Small-molecule profile of uninfected human red blood cells in culture medium

Uninfected human red blood cells were held in the same RPMI-based malaria culture medium for 2.5 hours without drug and then extracted in methanol. Polar metabolites were measured by ion-pairing reversed-phase LC-MS in negative mode. Mature red cells have no nucleus or mitochondria and rely on glycolysis for energy, so their metabolome is simple.

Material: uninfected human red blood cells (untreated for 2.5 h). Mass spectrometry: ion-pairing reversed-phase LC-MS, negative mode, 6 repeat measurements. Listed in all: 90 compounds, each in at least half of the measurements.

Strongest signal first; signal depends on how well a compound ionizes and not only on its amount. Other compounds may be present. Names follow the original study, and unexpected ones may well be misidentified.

Name	Found in
1,3-Bisphosphoglyceric acid or 2,3-Bisphosphoglyceric acid	6/6
Fructose 1,6-bisphosphate	6/6
Glutamic acid	6/6
dGTP or ATP	3/6
Hexose	6/6
Glyceraldehyde 3-phosphate	6/6
Dihydroxyacetone phosphate	6/6
Leucine	6/6
Isoleucine	6/6
Phenylalanine	6/6
Glutamine	6/6
3-Phosphoglyceric acid	6/6
Glutathione disulfide	6/6
Glutathione	6/6
dGDP or ADP	6/6
Aspartic acid	6/6
Pyroglutamic acid	6/6
Tyrosine	6/6
Malic acid	6/6
Valine or 5-Aminopentanoic acid	6/6
Hypoxanthine	6/6
Gluconic acid	6/6
Methionine	6/6
Citramalic acid	6/6
Fructose 6-phosphate	6/6
Glucose 1-phosphate	6/6
dGMP or AMP	6/6
Proline	6/6
Phosphoenolpyruvic acid	6/6
Taurine	6/6
Threonine or Homoserine	6/6
Ribose 5-phosphate or Ribose phosphate	6/6
Alanine or Sarcosine	6/6
Gluconolactone	6/6
Serine	6/6
Asparagine	6/6
Inosine	6/6
UDP-glucose	6/6
Sedoheptulose 1,7-bisphosphate	6/6
Hydroxyproline or Aminolevulinic acid	6/6
Tryptophan	6/6
IDP	3/6
6-Phosphogluconic acid	6/6
GABA	6/6
Ribose	6/6
Pyridoxine	6/6
NADP+	6/6
Citrulline	6/6
UDP-N-acetylglucosamine	6/6
Pyrophosphate	6/6
Sedoheptulose 1-phosphate or Sedoheptulose 7-phosphate	6/6
UDP-glucuronic acid	6/6
Fumaric acid	6/6
ADP-glucose	6/6
N-Acetylglucosamine	6/6
Octulose bisphosphate	6/6
GDP	3/6
1-Methyladenosine	6/6
NADH	6/6
Argininosuccinic acid	6/6
Aminoadipic acid	3/6
4-Aminobenzoic acid	3/6
CAR 2:0	3/6
Thiamine pyrophosphate	3/6
NADPH	3/6
Anthranilic acid	3/6
2-Dehydrogluconic acid	3/6
Leu-Asp	3/6
N-Acetylglucosamine 1-phosphate or N-Acetylglucosamine 6-phosphate	3/6
Homocysteic acid	3/6
Deoxyadenosine	3/6
cCMP	6/6
Deoxyribose phosphate	3/6
Glucosamine 1-phosphate or Glucosamine 6-phosphate	6/6
N-Acetylglutamine	6/6
Glucaric acid	3/6
N-Acetylornithine	6/6
Acetylphosphate	3/6
Indole	3/6
Xanthine	3/6
NMN	6/6
Cysteine	6/6
5-Methoxytryptophan	3/6
dCMP	3/6
Biotin	6/6
Kynurenine	3/6
Xanthosine	3/6
2-Oxo-4-methylthiobutanoic acid	3/6
CDP-ethanolamine	3/6
Guanidoacetic acid	3/6

The bisphosphoglycerate signal leads the list, as expected: red cells accumulate 2,3-bisphosphoglycerate to regulate haemoglobin's oxygen affinity, and the 1,3- and 2,3- isomers are not resolved here. Fructose 1,6-bisphosphate, glyceraldehyde 3-phosphate, dihydroxyacetone phosphate and ATP (not distinguished from dGTP) also rank high, reflecting active glycolysis. Amino acids such as leucine, isoleucine and glutamine may partly come from the amino-acid-rich medium.